LOC100286153 (5-methyltetrahydropteroyltriglutamate--homocysteine S-methyltransferase) in Zea mays

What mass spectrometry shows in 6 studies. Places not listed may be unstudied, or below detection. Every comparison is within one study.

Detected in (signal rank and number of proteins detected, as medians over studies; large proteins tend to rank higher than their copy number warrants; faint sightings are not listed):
- callus	#250 of 1400 (1 study)
- root (Zea mays with Herbaspirillum seropedicae)	#220 of 1000 (1 study)
- root	#230 of 1000 (3 studies, 200 to 340)
- embryo	#330 of 1700 (1 study)
- leaf	#520 of 1600 (2 studies, 280 to 760)

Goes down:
- water stress vs well-watered — leaves of drought-sensitive popcorn inbred line L61 (Zea mays var. everta) — 2.9× (n=3)
- low nitrogen (10% N) vs high nitrogen (100% N) — leaves of popcorn inbred line P2 (high nitrogen use efficiency) at V6 stage — 2.6× (n=3)
- PEG osmotic stress vs control in tolerant line — leaves of popcorn maize seedlings of the osmotic-tolerant inbred line 1824-2 — 2.4× (n=3)
- Herbaspirillum seropedicae HRC54 inoculation vs uninoculated — roots of maize seedlings (var. Dekalb 7815) grown in CaCl2 solution — 1.5× (n=3)